Zmynd19 – Zinc finger MYND domain-containing protein 19, Mus musculus

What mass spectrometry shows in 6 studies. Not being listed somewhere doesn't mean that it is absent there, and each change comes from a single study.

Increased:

- CD3/CD28 stimulation for 48 h vs not stimulated, Foxk1 knockout [CD8+ T cells from wild-type mice]: quantified only in KO 48 h (n=4)
- LPS (24 h) vs untreated, in wild type cells [immortalized adult-derived mouse microglial (IMG) cells]: 1.5-fold (n=3)
- Slc6a6 (TauT) knockout vs wild type [Lin-negative leukemia stem cells sorted from spleens of leukemic mice]: 1.6-fold (n=5)
- early pachytene vs zygotene spermatocytes [sorted male germ cells from mouse testis]: 2-fold (n=3)

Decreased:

- rapamycin vs no rapamycin, both with anti-IgM + anti-CD40 + IL-4 [primary B cells from mouse lymph nodes, activated in culture]: 2.8-fold (n=3)
- 50 nM rapamycin (40 h) vs DMSO in Ctu1 knockout cells [mouse EPP2 pancreatic cancer cells with doxycycline-induced Cas9]: 1.9-fold (n=5)
- 50 nM rapamycin (40 h) vs DMSO in Elp3 knockout cells [mouse EPP2 pancreatic cancer cells with doxycycline-induced Cas9]: 2.3-fold (n=5)